**N,N-Dimethylalanine**

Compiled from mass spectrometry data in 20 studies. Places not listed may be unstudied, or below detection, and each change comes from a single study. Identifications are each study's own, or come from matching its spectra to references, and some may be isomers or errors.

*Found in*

• blood plasma (Homo sapiens) | 7 studies
• blood serum (Mus musculus) | 2 studies
• colon contents (Mus musculus) | 2 studies
• cecal contents (Mus musculus) | 2 studies
• edible part (Allium sativum) | 1 study
• skeletal muscle (Bos taurus) | 1 study
• edible part (Glycine max) | 1 study
• cecum (Mus musculus) | 1 study
• heart (Mus musculus) | 1 study
• colon mucosa (Mus musculus) | 1 study
• stomach contents (Mus musculus) | 1 study
• proximal small intestine contents (Mus musculus) | 1 study
• gastrocnemius muscle (Mus musculus) | 1 study
• rumen fluid (Ovis aries) | 1 study
• right ventricle (Rattus norvegicus) | 1 study
• blood plasma (Rattus norvegicus) | 1 study
• feces (microbial community with Homo sapiens) | 1 study

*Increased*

• stool of people with primary Clostridioides difficile infection | week 4 vs week 1 after diagnosis | 13× (n=36)
• heart tissue of mice | transverse aortic constriction vs sham surgery, both on vehicle | 8.7× (n=4)

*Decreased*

• heart tissue of mice | SLU-PP-915 vs vehicle, both after transverse aortic constriction | 7× (n=5)